AMPD2, AMP deaminase in Equus caballus

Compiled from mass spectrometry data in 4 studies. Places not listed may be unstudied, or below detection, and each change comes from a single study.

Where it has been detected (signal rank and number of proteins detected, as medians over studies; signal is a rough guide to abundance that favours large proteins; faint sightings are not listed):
  deep digital flexor tendon [no. 960 of 3900 (1 study)]
  common digital extensor tendon [no. 1300 of 3800 (1 study)]
  superficial digital flexor tendon [no. 1500 of 4600 (1 study)]
  articular cartilage [no. 1300 of 3000 (1 study)]
  endometrium [no. 1200 of 2000 (1 study)]
  right atrium [no. 1700 of 3000 (1 study)]
  left atrium [no. 1900 of 3100 (1 study)]